Title: Caenorhabditis elegans RRM domain-containing protein (hrpf-2)

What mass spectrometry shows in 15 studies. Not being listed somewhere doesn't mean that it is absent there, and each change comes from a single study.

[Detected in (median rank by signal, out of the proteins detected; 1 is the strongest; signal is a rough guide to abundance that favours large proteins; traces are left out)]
• gonad — rank 1100 of 2500 (1 study)
• whole animal — rank 1600 of 5000 (3 studies, 1400 to 2000)
• young adult — rank 2000 of 5200 (2 studies, 720 to 3300)
• whole organism — rank 2100 of 4800 (4 studies, 1800 to 2400)
• whole body — rank 2400 of 5100 (4 studies, 190 to 3500)
• dauer larva — rank 1900 of 3100 (1 study)

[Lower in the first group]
• daf-2(e1370) vs wild type, both at day 15 of adulthood — whole adult C. elegans worms — 1.9x (n=4)

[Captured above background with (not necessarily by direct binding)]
• UV-crosslinked vs non-crosslinked oligo(dT) capture, wild type — oligo(dT) pull-downs from young adult wild-type Caenorhabditis elegans worms — 77x (n=2)
• UV-crosslinked vs non-crosslinked oligo(dT) capture, vhl-1(ok161) mutant — oligo(dT) pull-downs from young adult vhl-1(ok161) mutant Caenorhabditis elegans worms — 7.6x (n=2)

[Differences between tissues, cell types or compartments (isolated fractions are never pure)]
• gonad vs intestine, tissue pooled from five worms — Caenorhabditis elegans — 13x higher (n=4)